## LOC100809384 (Uncharacterized protein), Glycine max [A0A0R0J965]

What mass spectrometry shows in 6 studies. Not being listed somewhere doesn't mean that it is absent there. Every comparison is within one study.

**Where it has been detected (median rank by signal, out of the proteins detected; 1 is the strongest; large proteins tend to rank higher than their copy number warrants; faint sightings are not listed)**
radicle — rank 28 of 3100 (1 study)
miso (microbial community with Glycine max) — rank 25 of 1200 (1 study)
tofu — rank 28 of 1300 (1 study)
tempeh (microbial community with Glycine max) — rank 48 of 1100 (1 study)
root — rank 160 of 5500 (1 study)
seed — rank 29 of 98 (1 study)
soy milk — rank 46 of 160 (1 study)

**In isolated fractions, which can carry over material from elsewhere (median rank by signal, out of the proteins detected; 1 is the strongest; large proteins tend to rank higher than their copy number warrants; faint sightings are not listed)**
seed, protein isolate — rank 62 of 220 (1 study)